== Dihydrothymine ==

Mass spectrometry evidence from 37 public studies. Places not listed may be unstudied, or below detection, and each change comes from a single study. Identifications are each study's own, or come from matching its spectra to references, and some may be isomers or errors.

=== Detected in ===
• blood plasma (Homo sapiens) | 11 studies
• blood serum (Homo sapiens) | 5 studies
• blood serum (Mus musculus) | 4 studies
• urine (Homo sapiens) | 3 studies
• saliva (Homo sapiens) | 2 studies
• blood plasma (Mus musculus) | 2 studies
• skeletal muscle (Bos taurus) | 1 study
• MDCK cells (Canis lupus familiaris) | 1 study
• larva (Danio rerio) | 1 study
• blood serum (Homo sapiens with Plasmodium falciparum) | 1 study
• fibroblasts (Homo sapiens) | 1 study
• cerebrospinal fluid (Homo sapiens) | 1 study
• blood plasma (Macaca mulatta) | 1 study
• cecal contents (Mus musculus) | 1 study
• cecal contents (Mus musculus with Clostridioides difficile) | 1 study
• blood plasma (Mus musculus with Plasmodium chabaudi) | 1 study
• cecum (Mus musculus with Escherichia coli) | 1 study
• liver (Mus musculus) | 1 study
• bone marrow-derived macrophages (Mus musculus) | 1 study
• feces (Mus musculus) | 1 study
• CD8+ T cells (Mus musculus) | 1 study
• rumen fluid (Ovis aries) | 1 study
• cultured cells (Trypanosoma brucei brucei) | 1 study
• feces (microbial community with Homo sapiens) | 1 study

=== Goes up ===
• Plasmodium chabaudi infection vs uninfected, in plasma of female NZO/HILtJ mice: 2.1x (n=10)
• high-cellulose purified diet vs low-fiber purified diet, both with anti-PD-1, in feces of female C57BL/6J mice bearing subcutaneous tumors: 3.5x (n=6)
• high-cellulose purified diet with 1.9% inulin vs low-fiber purified diet, both with anti-PD-1, in feces of female C57BL/6J mice bearing subcutaneous tumors: 1.7x (n=6)
• high-cellulose purified diet with 8% inulin vs low-fiber purified diet, both with anti-PD-1, in feces of female C57BL/6J mice bearing subcutaneous tumors: 2.4x (n=6)
• cholelithiasis with Liver-Gallbladder Damp-Heat syndrome vs healthy, in urine of adults with cholelithiasis vs urine of adults: 1.5x (n=28)

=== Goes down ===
• ozone vs air exposure, both on normal drinking water, in serum of adult male C57BL/6J mice: 2x (n=8)
• LPS priming and ATP stimulation vs untreated, in bone marrow-derived macrophages from mice, cultured with L929-conditioned medium: 2.7x (n=4)